## Macaca fascicularis APPL2 – Adaptor protein, phosphotyrosine interacting with PH domain and leucine zipper 2 [A0A2K5VI73]

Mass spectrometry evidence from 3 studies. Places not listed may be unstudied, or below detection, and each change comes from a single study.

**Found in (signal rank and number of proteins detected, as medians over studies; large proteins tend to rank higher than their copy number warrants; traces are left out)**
* spinal cord — no. 1700 of 5200 (1 study)
* cerebral cortex — no. 2100 of 5300 (1 study)
* liver — no. 3000 of 4300 (1 study)

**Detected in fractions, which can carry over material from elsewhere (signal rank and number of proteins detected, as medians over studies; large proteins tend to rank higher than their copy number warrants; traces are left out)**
* cerebral cortex, synaptosomes — no. 1800 of 7900 (1 study)